== hyi (Putative hydroxypyruvate isomerase), Danio rerio ==

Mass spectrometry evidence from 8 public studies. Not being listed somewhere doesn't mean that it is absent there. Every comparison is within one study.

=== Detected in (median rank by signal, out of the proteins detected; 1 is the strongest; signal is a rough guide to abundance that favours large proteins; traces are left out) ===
• liver	no. 1400 of 5200 (1 study)
• retina	no. 730 of 1300 (1 study)
• sperm	no. 2400 of 4700 (1 study)
• larva	no. 3100 of 6000 (1 study)
• ventricle	no. 3300 of 5000 (1 study)
• PAC2 cells	no. 3700 of 6400 (1 study)
• larval trunk	no. 3900 of 6800 (1 study)
• atrium	no. 3500 of 5300 (1 study)
• embryo	no. 5100 of 7700 (1 study)